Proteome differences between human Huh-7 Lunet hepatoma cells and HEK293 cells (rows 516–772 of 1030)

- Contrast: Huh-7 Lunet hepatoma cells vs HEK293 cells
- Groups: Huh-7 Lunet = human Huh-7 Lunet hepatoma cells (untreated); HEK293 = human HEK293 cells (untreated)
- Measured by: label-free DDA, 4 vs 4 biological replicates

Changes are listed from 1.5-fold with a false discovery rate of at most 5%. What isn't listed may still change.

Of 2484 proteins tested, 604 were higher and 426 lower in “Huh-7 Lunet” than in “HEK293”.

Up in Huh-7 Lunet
- GPD2, Glycerol-3-phosphate dehydrogenase, mitochondrial — 2.7-fold, 4/4 agree, q=0.0001
- HYOU1, Hypoxia up-regulated protein 1 — 2.7-fold, 4/4 agree, q=5e-06
- GOLIM4, Golgi integral membrane protein 4 — 2.7-fold, 4/4 agree, q=0.0001
- DNAJC3, DnaJ homolog subfamily C member 3 — 2.7-fold, 4/4 agree, q=0.0002
- PHPT1, 14 kDa phosphohistidine phosphatase — 2.7-fold, 4/4 agree, q=0.001
- IGF2BP3, Insulin-like growth factor 2 mRNA-binding protein 3 — 2.7-fold, 4/4 agree, q=5e-05
- TMEM106B, Transmembrane protein 106B — 2.7-fold, 4/4 agree, q=0.02
- TPM4, Tropomyosin alpha-4 chain — 2.7-fold, 4/4 agree, q=1e-05
- HSD17B4, Peroxisomal multifunctional enzyme type 2 — 2.7-fold, 4/4 agree, q=6e-06
- GANAB, Neutral alpha-glucosidase AB — 2.6-fold, 4/4 agree, q=5e-06
- FSCN1, Fascin — 2.6-fold, 4/4 agree, q=8e-05
- FAM3C, Protein FAM3C — 2.6-fold, 4/4 agree, q=0.007
- ANXA5, Annexin A5 — 2.6-fold, 4/4 agree, q=5e-05
- SEC31A, Protein transport protein Sec31A — 2.6-fold, 4/4 agree, q=3e-05
- TOLLIP, Toll-interacting protein — 2.6-fold, 4/4 agree, q=0.0003
- MAPK1, Mitogen-activated protein kinase 1 — 2.6-fold, 4/4 agree, q=8e-05
- CAPZA2, F-actin-capping protein subunit alpha-2 — 2.6-fold, 4/4 agree, q=0.0002
- PRKCSH, Glucosidase 2 subunit beta — 2.6-fold, 4/4 agree, q=8e-05
- EEA1, Early endosome antigen 1 — 2.6-fold, 4/4 agree, q=5e-05
- DDAH1, N(G),N(G)-dimethylarginine dimethylaminohydrolase 1 — 2.6-fold, 4/4 agree, q=8e-05
- RPN2, Dolichyl-diphosphooligosaccharide--protein glycosyltransferase subunit 2 — 2.6-fold, 4/4 agree, q=3e-05
- CYP51A1, Lanosterol 14-alpha demethylase — 2.6-fold, 4/4 agree, q=0.0001
- SLC12A2, Solute carrier family 12 member 2 — 2.5-fold, 4/4 agree, q=6e-05
- B4GAT1, Beta-1,4-glucuronyltransferase 1 — 2.5-fold, 4/4 agree, q=3e-05
- STAT1, Signal transducer and activator of transcription 1-alpha/beta — 2.4-fold, 4/4 agree, q=1e-05
- RPN1, Dolichyl-diphosphooligosaccharide--protein glycosyltransferase subunit 1 — 2.4-fold, 4/4 agree, q=4e-05
- ATP2C1, Calcium-transporting ATPase type 2C member 1 — 2.4-fold, 4/4 agree, q=0.0005
- HSP90B1, Endoplasmin — 2.4-fold, 4/4 agree, q=3e-05
- ESYT1, Extended synaptotagmin-1 — 2.4-fold, 4/4 agree, q=1e-05
- GLUL, Glutamine synthetase — 2.4-fold, 4/4 agree, q=6e-05
- AGPS, Alkyldihydroxyacetonephosphate synthase, peroxisomal — 2.4-fold, 4/4 agree, q=4e-05
- ACOX1, Peroxisomal acyl-coenzyme A oxidase 1 — 2.4-fold, 4/4 agree, q=7e-05
- RAB1A, Ras-related protein Rab-1A — 2.4-fold, 4/4 agree, q=0.0008
- ALDH6A1, Methylmalonate-semialdehyde/malonate-semialdehyde dehydrogenase [acylating], mitochondrial — 2.4-fold, 4/4 agree, q=0.0004
- RTN4, Reticulon-4 — 2.4-fold, 4/4 agree, q=6e-05
- HS2ST1, Heparan sulfate 2-O-sulfotransferase 1 — 2.4-fold, 2/2 agree, q=0.003
- PYM1, Partner of Y14 and mago — 2.4-fold, 4/4 agree, q=0.001
- FABP5, Fatty acid-binding protein 5 — 2.4-fold, 4/4 agree, q=0.0006
- PDIA3, Protein disulfide-isomerase A3 — 2.4-fold, 4/4 agree, q=5e-05
- UGGT1, UDP-glucose:glycoprotein glucosyltransferase 1 — 2.4-fold, 4/4 agree, q=1e-05
- AS3MT, Arsenite methyltransferase — 2.4-fold, 4/4 agree, q=0.002
- IKBIP, Inhibitor of nuclear factor kappa-B kinase-interacting protein — 2.3-fold, 3/3 agree, q=0.0001
- SEC24C, Protein transport protein Sec24C — 2.3-fold, 4/4 agree, q=1e-05
- FLOT2, Flotillin-2 — 2.3-fold, 4/4 agree, q=6e-05
- TMCO1, Calcium load-activated calcium channel — 2.3-fold, 4/4 agree, q=0.0001
- TM9SF4, Transmembrane 9 superfamily member 4 — 2.3-fold, 4/4 agree, q=0.0009
- PPIB, Peptidyl-prolyl cis-trans isomerase B — 2.3-fold, 4/4 agree, q=5e-05
- FEN1, Flap endonuclease 1 — 2.3-fold, 4/4 agree, q=1e-05
- RAB32, Ras-related protein Rab-32 — 2.3-fold, 4/4 agree, q=0.002
- ARL8B, ADP-ribosylation factor-like protein 8B — 2.3-fold, 3/3 agree, q=0.02
- ACTN1, Alpha-actinin-1 — 2.3-fold, 4/4 agree, q=2e-05
- BAX, Apoptosis regulator BAX — 2.3-fold, 4/4 agree, q=6e-05
- LYPLA2, Acyl-protein thioesterase 2 — 2.2-fold, 2/2 agree, q=0.02
- SND1, Staphylococcal nuclease domain-containing protein 1 — 2.2-fold, 4/4 agree, q=0.0002
- STMN1, Stathmin — 2.2-fold, 4/4 agree, q=0.0008
- DLG1, Disks large homolog 1 — 2.2-fold, 4/4 agree, q=0.0006
- HNRNPH3, Heterogeneous nuclear ribonucleoprotein H3 — 2.2-fold, 4/4 agree, q=0.003
- PTBP3, Polypyrimidine tract-binding protein 3 — 2.2-fold, 2/2 agree, q=0.01
- MTCH2, Mitochondrial carrier homolog 2 — 2.2-fold, 4/4 agree, q=0.0002
- CPD, Carboxypeptidase D — 2.2-fold, 4/4 agree, q=0.0006
- BCL2L13, Bcl-2-like protein 13 — 2.2-fold, 3/3 agree, q=0.001
- SEC61A1/SEC61A2, Protein transport protein Sec61 subunit alpha isoform 1 — 2.2-fold, 4/4 agree, q=0.002
- CLPTM1, Putative lipid scramblase CLPTM1 — 2.2-fold, 4/4 agree, q=0.0002
- EIF6, Eukaryotic translation initiation factor 6 — 2.2-fold, 4/4 agree, q=3e-05
- STX7, Syntaxin-7 — 2.2-fold, 4/4 agree, q=0.0003
- ETFA, Electron transfer flavoprotein subunit alpha, mitochondrial — 2.2-fold, 4/4 agree, q=4e-05
- MIX23, Protein MIX23 — 2.2-fold, 4/4 agree, q=0.0005
- GSS, Glutathione synthetase — 2.2-fold, 4/4 agree, q=0.0006
- USP14, Ubiquitin carboxyl-terminal hydrolase 14 — 2.1-fold, 4/4 agree, q=0.0001
- LAMP2, Lysosome-associated membrane glycoprotein 2 — 2.1-fold, 4/4 agree, q=0.002
- PDLIM1, PDZ and LIM domain protein 1 — 2.1-fold, 4/4 agree, q=2e-05
- TES, Testin — 2.1-fold, 4/4 agree, q=0.03
- PATL1, Protein PAT1 homolog 1 — 2.1-fold, 4/4 agree, q=0.0006
- RDX, Radixin — 2.1-fold, 4/4 agree, q=3e-05
- PRDX5, Peroxiredoxin-5, mitochondrial — 2.1-fold, 4/4 agree, q=4e-05
- NOMO3/NOMO2, BOS complex subunit NOMO3 — 2.1-fold, 4/4 agree, q=4e-05
- STT3A, Dolichyl-diphosphooligosaccharide--protein glycosyltransferase subunit STT3A — 2.1-fold, 4/4 agree, q=7e-05
- MAVS, Mitochondrial antiviral-signaling protein — 2.1-fold, 4/4 agree, q=0.0003
- H2BC13/H2BC14/H2BC15/…, Histone H2B type 1-L — 2.1-fold, 4/4 agree, q=0.02
- CASP6, Caspase-6 — 2.1-fold, 3/3 agree, q=0.0009
- ARHGAP1, Rho GTPase-activating protein 1 — 2.1-fold, 4/4 agree, q=0.0007
- VCP, Transitional endoplasmic reticulum ATPase — 2.1-fold, 4/4 agree, q=5e-05
- SCRN1, Secernin-1 — 2.1-fold, 4/4 agree, q=0.009
- ATP2A2, Sarcoplasmic/endoplasmic reticulum calcium ATPase 2 — 2.1-fold, 4/4 agree, q=6e-05
- DDOST, Dolichyl-diphosphooligosaccharide--protein glycosyltransferase 48 kDa subunit — 2.1-fold, 4/4 agree, q=0.0001
- CORO1C, Coronin-1C — 2.1-fold, 4/4 agree, q=0.0006
- NAPG, Gamma-soluble NSF attachment protein — 2.1-fold, 4/4 agree, q=0.009
- GMDS, GDP-mannose 4,6 dehydratase — 2.1-fold, 3/3 agree, q=0.006
- PLIN3, Perilipin-3 — 2.1-fold, 4/4 agree, q=0.0004
- HSPE1, 10 kDa heat shock protein, mitochondrial — 2.1-fold, 4/4 agree, q=0.0006
- DBN1, Drebrin — 2.1-fold, 4/4 agree, q=0.0002
- CAP1, Adenylyl cyclase-associated protein 1 — 2.1-fold, 4/4 agree, q=0.0002
- ETFB, Electron transfer flavoprotein subunit beta — 2-fold, 4/4 agree, q=4e-05
- IDE, Insulin-degrading enzyme — 2-fold, 4/4 agree, q=8e-05
- NR2C2AP, Nuclear receptor 2C2-associated protein — 2-fold, 4/4 agree, q=0.0006
- NLN, Neurolysin, mitochondrial — 2-fold, 4/4 agree, q=0.0003
- ZYX, Zyxin — 2-fold, 4/4 agree, q=8e-05
- SEC61G, Protein transport protein Sec61 subunit gamma — 2-fold, 4/4 agree, q=0.006
- RAD23B, UV excision repair protein RAD23 homolog B — 2-fold, 4/4 agree, q=0.0008
- PALS2, Protein PALS2 — 2-fold, 4/4 agree, q=7e-05
- RDH11, Retinol dehydrogenase 11 — 2-fold, 4/4 agree, q=0.0001
- DNAJB11, DnaJ homolog subfamily B member 11 — 2-fold, 4/4 agree, q=0.0004
- H2AC20/H2AC18, Histone H2A type 2-C — 2-fold, 4/4 agree, q=0.03
- PCK2, Phosphoenolpyruvate carboxykinase [GTP], mitochondrial — 2-fold, 3/3 agree, q=0.02
- TWF1, Twinfilin-1 — 2-fold, 4/4 agree, q=0.0007
- ADD3, Gamma-adducin — 2-fold, 4/4 agree, q=0.0001
- NAGK, N-acetyl-D-glucosamine kinase — 2-fold, 4/4 agree, q=0.003
- NUCB1, Nucleobindin-1 — 2-fold, 4/4 agree, q=0.001
- PACSIN3, Protein kinase C and casein kinase substrate in neurons protein 3 — 2-fold, 4/4 agree, q=0.01
- GMPPA, Mannose-1-phosphate guanylyltransferase regulatory subunit alpha — 2-fold, 4/4 agree, q=0.001
- NIT2, Omega-amidase NIT2 — 2-fold, 4/4 agree, q=0.006
- TOMM6, Mitochondrial import receptor subunit TOM6 homolog — 2-fold, 2/2 agree, q=0.03
- NPLOC4, Nuclear protein localization protein 4 homolog — 1.9-fold, 4/4 agree, q=0.0003
- KTN1, Kinectin — 1.9-fold, 4/4 agree, q=0.0005
- PSME2, Proteasome activator complex subunit 2 — 1.9-fold, 4/4 agree, q=0.003
- CYB5A, Cytochrome b5 — 1.9-fold, 3/3 agree, q=0.0002
- FNDC3A, Fibronectin type-III domain-containing protein 3A — 1.9-fold, 4/4 agree, q=0.009
- GNS, N-acetylglucosamine-6-sulfatase — 1.9-fold, 4/4 agree, q=0.01
- PLBD2, Putative phospholipase B-like 2 — 1.9-fold, 4/4 agree, q=0.009
- TPD52L2, Tumor protein D54 — 1.9-fold, 4/4 agree, q=0.0007
- TXNDC5, Thioredoxin domain-containing protein 5 — 1.9-fold, 4/4 agree, q=0.0001
- LETM1, Mitochondrial proton/calcium exchanger protein — 1.9-fold, 4/4 agree, q=0.001
- ANXA11, Annexin A11 — 1.9-fold, 4/4 agree, q=0.0003
- STAU1, Double-stranded RNA-binding protein Staufen homolog 1 — 1.9-fold, 4/4 agree, q=0.02
- PTPA, Serine/threonine-protein phosphatase 2A activator — 1.9-fold, 4/4 agree, q=0.001
- GSTK1, Glutathione S-transferase kappa 1 — 1.9-fold, 4/4 agree, q=0.0004
- PDIA4, Protein disulfide-isomerase A4 — 1.9-fold, 4/4 agree, q=0.0004

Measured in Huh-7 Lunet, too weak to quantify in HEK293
- INF2, Inverted formin-2 — 4/4 replicates
- ANLN, Anillin — 4/4 replicates
- ARHGAP18, Rho GTPase-activating protein 18 — 4/4 replicates
- GALE, UDP-glucose 4-epimerase — 4/4 replicates

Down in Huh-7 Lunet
- ALDH9A1, 4-trimethylaminobutyraldehyde dehydrogenase — 2-fold, 4/4 agree, q=0.0007
- C1QBP, Complement component 1 Q subcomponent-binding protein, mitochondrial — 2-fold, 4/4 agree, q=0.001
- PPIL1, Peptidyl-prolyl cis-trans isomerase-like 1 — 2-fold, 4/4 agree, q=0.0008
- DENR, Density-regulated protein — 2-fold, 4/4 agree, q=0.0007
- CHORDC1, Cysteine and histidine-rich domain-containing protein 1 — 2-fold, 4/4 agree, q=0.0002
- ZW10, Centromere/kinetochore protein zw10 homolog — 2-fold, 3/3 agree, q=0.03
- YWHAE, 14-3-3 protein epsilon — 2-fold, 4/4 agree, q=6e-05
- TCERG1, Transcription elongation regulator 1 — 2-fold, 4/4 agree, q=0.04
- SLC25A6, ADP/ATP translocase 3 — 2-fold, 4/4 agree, q=0.009
- TSNAX, Translin-associated protein X — 2-fold, 4/4 agree, q=8e-05
- GDI1, Rab GDP dissociation inhibitor alpha — 2-fold, 4/4 agree, q=8e-05
- SFXN1, Sideroflexin-1 — 2-fold, 4/4 agree, q=0.0005
- RPP30, Ribonuclease P protein subunit p30 — 2-fold, 2/2 agree, q=0.04
- APRT, Adenine phosphoribosyltransferase — 2-fold, 4/4 agree, q=0.003
- GATD3, Glutamine amidotransferase-like class 1 domain-containing protein 3, mitochondrial — 2-fold, 2/2 agree, q=0.002
- SNW1, SNW domain-containing protein 1 — 2-fold, 4/4 agree, q=0.004
- PAICS, Bifunctional phosphoribosylaminoimidazole carboxylase/phosphoribosylaminoimidazole succinocarboxamide synthetase — 2-fold, 4/4 agree, q=0.0006
- DHFR, Dihydrofolate reductase — 2-fold, 4/4 agree, q=0.001
- XPO5, Exportin-5 — 2-fold, 4/4 agree, q=0.008
- UCHL5, Ubiquitin carboxyl-terminal hydrolase isozyme L5 — 2-fold, 4/4 agree, q=7e-05
- THOC3, THO complex subunit 3 — 2-fold, 2/2 agree, q=0.004
- NUCKS1, Nuclear ubiquitous casein and cyclin-dependent kinase substrate 1 — 2-fold, 4/4 agree, q=0.02
- RO60, RNA-binding protein RO60 — 2-fold, 3/3 agree, q=0.002
- SH3GLB2, Endophilin-B2 — 2-fold, 3/3 agree, q=0.02
- DCTN4, Dynactin subunit 4 — 2-fold, 4/4 agree, q=0.0008
- PPAT, Amidophosphoribosyltransferase — 2-fold, 4/4 agree, q=0.001
- STRAP, Serine-threonine kinase receptor-associated protein — 1.9-fold, 4/4 agree, q=7e-05
- NASP, Nuclear autoantigenic sperm protein — 1.9-fold, 4/4 agree, q=0.0002
- RTRAF, RNA transcription, translation and transport factor protein — 1.9-fold, 4/4 agree, q=0.0006
- FAM50A, Protein FAM50A — 1.9-fold, 4/4 agree, q=0.003
- CPVL, Probable serine carboxypeptidase CPVL — 1.9-fold, 2/2 agree, q=0.004
- SNX6, Sorting nexin-6 — 1.9-fold, 2/2 agree, q=0.005
- MAT2A, S-adenosylmethionine synthase isoform type-2 — 1.9-fold, 4/4 agree, q=0.0001
- SUMO2, Small ubiquitin-related modifier 2 — 1.9-fold, 3/3 agree, q=0.007
- OCIAD1, OCIA domain-containing protein 1 — 1.9-fold, 2/2 agree, q=0.002
- CDK2, Cyclin-dependent kinase 2 — 1.9-fold, 2/2 agree, q=0.01
- CCT5, T-complex protein 1 subunit epsilon — 1.9-fold, 4/4 agree, q=0.03
- HCFC1, Host cell factor 1 — 1.9-fold, 4/4 agree, q=9e-05
- C1orf122, Uncharacterized protein C1orf122 — 1.9-fold, 2/2 agree, q=0.002
- PDCD6, Programmed cell death protein 6 — 1.9-fold, 4/4 agree, q=0.001
- ENSA, Alpha-endosulfine — 1.9-fold, 4/4 agree, q=0.01
- HMGB3, High mobility group protein B3 — 1.9-fold, 4/4 agree, q=0.002
- DDX1, ATP-dependent RNA helicase DDX1 — 1.9-fold, 4/4 agree, q=0.0006
- ACYP1, Acylphosphatase-1 — 1.9-fold, 2/2 agree, q=0.01
- MRPS27, Small ribosomal subunit protein mS27 — 1.9-fold, 4/4 agree, q=0.0001
- HK2, Hexokinase-2 — 1.9-fold, 3/3 agree, q=0.008
- EFTUD2, 116 kDa U5 small nuclear ribonucleoprotein component — 1.9-fold, 4/4 agree, q=0.0006
- PRPF8, Pre-mRNA-processing-splicing factor 8 — 1.9-fold, 4/4 agree, q=0.004
- NUP153, Nuclear pore complex protein Nup153 — 1.9-fold, 4/4 agree, q=0.0006
- CISD2, CDGSH iron-sulfur domain-containing protein 2 — 1.9-fold, 3/3 agree, q=0.01
- PHAX, Phosphorylated adapter RNA export protein — 1.9-fold, 3/3 agree, q=0.002
- COA6, Cytochrome c oxidase assembly factor 6 homolog — 1.9-fold, 3/3 agree, q=0.001
- LSM12, Protein LSM12 — 1.9-fold, 4/4 agree, q=0.0002
- BCAS2, Pre-mRNA-splicing factor SPF27 — 1.9-fold, 4/4 agree, q=0.0003
- RTCB, RNA-splicing ligase RtcB homolog — 1.9-fold, 4/4 agree, q=0.002
- PELP1, Proline-, glutamic acid- and leucine-rich protein 1 — 1.9-fold, 3/3 agree, q=0.006
- CBR1, Carbonyl reductase [NADPH] 1 — 1.9-fold, 4/4 agree, q=0.002
- BTF3, Transcription factor BTF3 — 1.9-fold, 4/4 agree, q=0.0009
- RNF20, E3 ubiquitin-protein ligase BRE1A — 1.9-fold, 4/4 agree, q=0.0009
- MYBBP1A, Myb-binding protein 1A — 1.8-fold, 4/4 agree, q=0.003
- AAGAB, Alpha- and gamma-adaptin-binding protein p34 — 1.8-fold, 2/2 agree, q=0.004
- CSRP2, Cysteine and glycine-rich protein 2 — 1.8-fold, 4/4 agree, q=0.0003
- EIF2B3, Translation initiation factor eIF2B subunit gamma — 1.8-fold, 3/3 agree, q=0.03
- RUVBL1, RuvB-like 1 — 1.8-fold, 4/4 agree, q=0.01
- KIF2A, Kinesin-like protein KIF2A — 1.8-fold, 4/4 agree, q=0.002
- GTF2B, Transcription initiation factor IIB — 1.8-fold, 4/4 agree, q=0.003
- GLO1, Lactoylglutathione lyase — 1.8-fold, 4/4 agree, q=0.001
- BOLA2, BolA-like protein 2 — 1.8-fold, 4/4 agree, q=0.001
- SLC25A11, Mitochondrial 2-oxoglutarate/malate carrier protein — 1.8-fold, 4/4 agree, q=0.0009
- CPSF3, Cleavage and polyadenylation specificity factor subunit 3 — 1.8-fold, 3/3 agree, q=0.009
- PES1, Pescadillo homolog — 1.8-fold, 4/4 agree, q=0.001
- USP9X, Ubiquitin carboxyl-terminal hydrolase 9X — 1.8-fold, 4/4 agree, q=0.006
- GTF2F1, General transcription factor IIF subunit 1 — 1.8-fold, 4/4 agree, q=0.006
- GEMIN5, Gem-associated protein 5 — 1.8-fold, 4/4 agree, q=0.01
- ZNF207, BUB3-interacting and GLEBS motif-containing protein ZNF207 — 1.8-fold, 3/3 agree, q=0.004
- RANBP2, E3 SUMO-protein ligase RanBP2 — 1.8-fold, 4/4 agree, q=0.01
- MRPL12, Large ribosomal subunit protein bL12m — 1.8-fold, 3/3 agree, q=0.001
- WASHC2A/WASHC2C, WASH complex subunit 2A — 1.8-fold, 3/3 agree, q=0.001
- TRIM25, E3 ubiquitin/ISG15 ligase TRIM25 — 1.8-fold, 2/2 agree, q=0.02
- SEPTIN6, Septin-6 — 1.8-fold, 4/4 agree, q=0.02
- BANF1, Barrier-to-autointegration factor — 1.8-fold, 4/4 agree, q=0.008
- STK26/STK25, Serine/threonine-protein kinase 26 — 1.8-fold, 4/4 agree, q=0.002
- ACAT1, Acetyl-CoA acetyltransferase, mitochondrial — 1.8-fold, 4/4 agree, q=0.0001
- DDX10, Probable ATP-dependent RNA helicase DDX10 — 1.8-fold, 4/4 agree, q=0.001
- GLOD4, Glyoxalase domain-containing protein 4 — 1.8-fold, 4/4 agree, q=0.004
- GSPT1, Eukaryotic peptide chain release factor GTP-binding subunit ERF3A — 1.8-fold, 4/4 agree, q=0.03
- SMC2, Structural maintenance of chromosomes protein 2 — 1.8-fold, 4/4 agree, q=0.008
- NTMT1, N-terminal Xaa-Pro-Lys N-methyltransferase 1 — 1.7-fold, 4/4 agree, q=0.002
- CIRBP, Cold-inducible RNA-binding protein — 1.7-fold, 2/2 agree, q=0.002
- SRPK1, SRSF protein kinase 1 — 1.7-fold, 4/4 agree, q=0.01
- NDUFS6, NADH dehydrogenase [ubiquinone] iron-sulfur protein 6, mitochondrial — 1.7-fold, 3/3 agree, q=0.002
- RPS15A, Small ribosomal subunit protein uS8 — 1.7-fold, 4/4 agree, q=0.04
- GATAD2B, Transcriptional repressor p66-beta — 1.7-fold, 4/4 agree, q=0.004
- TBCA, Tubulin-specific chaperone A — 1.7-fold, 4/4 agree, q=0.01
- SLC4A1AP, Kanadaptin — 1.7-fold, 3/3 agree, q=0.002
- DDX21, Nucleolar RNA helicase 2 — 1.7-fold, 4/4 agree, q=0.003
- RRM1, Ribonucleoside-diphosphate reductase large subunit — 1.7-fold, 4/4 agree, q=0.0006
- LIMA1, LIM domain and actin-binding protein 1 — 1.7-fold, 4/4 agree, q=0.0003
- PDHB, Pyruvate dehydrogenase E1 component subunit beta, mitochondrial — 1.7-fold, 4/4 agree, q=0.002
- DNAJC7, DnaJ homolog subfamily C member 7 — 1.7-fold, 4/4 agree, q=0.0002
- MPG, DNA-3-methyladenine glycosylase — 1.7-fold, 3/3 agree, q=0.001
- TCOF1, Treacle protein — 1.7-fold, 4/4 agree, q=0.002
- RRP1B, Ribosomal RNA processing protein 1 homolog B — 1.7-fold, 4/4 agree, q=0.01
- TKT, Transketolase — 1.7-fold, 4/4 agree, q=0.001
- CCNB1, G2/mitotic-specific cyclin-B1 — 1.7-fold, 4/4 agree, q=0.0009
- DNMT1, DNA (cytosine-5)-methyltransferase 1 — 1.7-fold, 4/4 agree, q=0.01
- NDUFA9, NADH dehydrogenase [ubiquinone] 1 alpha subcomplex subunit 9, mitochondrial — 1.7-fold, 4/4 agree, q=0.001
- PDK3, [Pyruvate dehydrogenase (acetyl-transferring)] kinase isozyme 3, mitochondrial — 1.7-fold, 2/2 agree, q=0.006
- PGRMC1, Membrane-associated progesterone receptor component 1 — 1.7-fold, 4/4 agree, q=0.001
- PGM2, Phosphopentomutase — 1.7-fold, 2/2 agree, q=0.03
- NUP107, Nuclear pore complex protein Nup107 — 1.7-fold, 4/4 agree, q=0.002
- RNASEH2B, Ribonuclease H2 subunit B — 1.7-fold, 2/2 agree, q=0.01
- THOC2, THO complex subunit 2 — 1.7-fold, 3/3 agree, q=0.02
- FKBP4, Peptidyl-prolyl cis-trans isomerase FKBP4 — 1.7-fold, 4/4 agree, q=0.002
- PRRC2A, Protein PRRC2A — 1.7-fold, 4/4 agree, q=0.03
- DNAJC8, DnaJ homolog subfamily C member 8 — 1.7-fold, 4/4 agree, q=0.006
- SNRNP200, U5 small nuclear ribonucleoprotein 200 kDa helicase — 1.7-fold, 4/4 agree, q=0.03
- SNRPE, Small nuclear ribonucleoprotein E — 1.7-fold, 4/4 agree, q=0.008
- USP10, Ubiquitin carboxyl-terminal hydrolase 10 — 1.7-fold, 4/4 agree, q=0.006
- UBE2C, Ubiquitin-conjugating enzyme E2 C — 1.7-fold, 4/4 agree, q=0.0005
- CCDC124, Coiled-coil domain-containing protein 124 — 1.7-fold, 4/4 agree, q=0.01
- DDX5, Probable ATP-dependent RNA helicase DDX5 — 1.7-fold, 4/4 agree, q=0.01
- GRWD1, Glutamate-rich WD repeat-containing protein 1 — 1.7-fold, 4/4 agree, q=0.002
- RFC4, Replication factor C subunit 4 — 1.7-fold, 4/4 agree, q=0.02
- FAF1, FAS-associated factor 1 — 1.7-fold, 4/4 agree, q=0.003
- ATPAF1, ATP synthase mitochondrial F1 complex assembly factor 1 — 1.7-fold, 2/2 agree, q=0.009